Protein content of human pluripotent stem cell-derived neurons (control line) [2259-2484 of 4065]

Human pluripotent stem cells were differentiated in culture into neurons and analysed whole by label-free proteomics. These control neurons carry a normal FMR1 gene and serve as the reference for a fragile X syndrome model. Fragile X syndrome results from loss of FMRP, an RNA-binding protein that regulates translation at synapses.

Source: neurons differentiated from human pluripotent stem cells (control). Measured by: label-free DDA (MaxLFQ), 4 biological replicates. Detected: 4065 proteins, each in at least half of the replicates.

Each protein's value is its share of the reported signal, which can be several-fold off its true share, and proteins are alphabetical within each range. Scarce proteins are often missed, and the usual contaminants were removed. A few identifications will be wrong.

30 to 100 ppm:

ABCD3
ACP2
AGPAT4
AGRN
AKAP8L
AP3M1
ARFGEF1
ASF1A
ATP13A1
BDH2
CAMSAP3
CHD7
CIAO2B
CLU
CNOT3
COMT
COPZ1
COX17
CSK
DCHS1
EEFSEC
EIF2B2
EPHX1
EXOC1
EXOC6B
FRMD4A
GBA1
GGCT
GMPPA
GOLGA3
LDB1
LGALS1
LUC7L
LZIC
MAP2K1
MCMBP
MED1
MID1
MPP2
MT-CO2
MTCH1
NDUFA7
NTM
PIN4
PNKP
POP1
PPIH
PPIL4
PREB
RAB31
RAB4A
RANBP6
RASA1
REPS1
RTF1
SCD5
SCYL2
SIRT2
SKIC3
SMAD4
SMAP1
SORT1
SRPK2
TAGLN
TFRC
THUMPD1
THY1
TLE3
TMEM33
TPPP
TTYH1
TXNDC9
TYMS
UBE2K
UCHL5
VTI1B
WIZ
ZSCAN18

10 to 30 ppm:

ADD3
AKT1
ALDH5A1
ANKHD1
ARFGAP1
ARFGAP2
ARHGAP17
ARID1B
ARID2
ARMT1
ARPC5L
ASRGL1
BCCIP
BET1
BPNT1
CARS2
CBARP
CD81
CDKN2AIP
CELF3
CHMP2A
CHMP4A
CLPX
COPS8
CPOX
CYFIP1
DARS2
DBR1
DBT
DCAKD
DCUN1D1
DERA
DIDO1
DMTN
DNAJC11
DVL3
EFNB1
ELAC2
ELP2
EML1
EXOSC7
FAM169A
FAM3C
FLYWCH2
FXYD6
GALK1
GNB4
HMG20A
HMGN5
HOMER3
HSBP1
IFT27
IGLON5
KIFBP
KYAT3
LGALS3BP
LGALSL
LIN7C
LRRFIP1
MAST1
MDK
MFN2
MRPL15
MRPL37
MRPL50
MRPS22
MRPS30
MRPS31
MVK
MYT1
NAGA
NCAPD2
NCLN
NCOR1
NDUFAF4
NECAP1
NELFCD
NIF3L1
NUDCD2
OAT
PAF1
PAXX
PCYT2
PDCD11
PDHX
PEX11B
PEX5
PHF2
PLCB3
PODXL2
PPIL3
PPP1R21
PPP4C
PPP4R3A
PPP6R2
PRKAA1
PRRC2A
PTGR1
PUM1
PYCR2
PYM1
RAI1
RDH14
REEP2
RGMB
RHOT2
RPL7L1
SARS2
SBDS
SCD
SDHB
SEC24A
SEL1L
SGIP1
SIPA1L2
SLAIN2
SLIT1
SMC2
SNAP29
SPTLC1
SRCIN1
SREK1
STK4
STX1A
SYP
TBC1D24
TBL2
TMCO1
TMEM205
TMEM41B
TMEM65
TOLLIP
TPM2
TRIM33
TUBGCP2
UBA5
UBE2V1
UBXN4
UFC1
UFSP2
UNC119B
VCPIP1
WDR26
WNK2
ZC3H11A
ZC3H14
ZNF428
ZPR1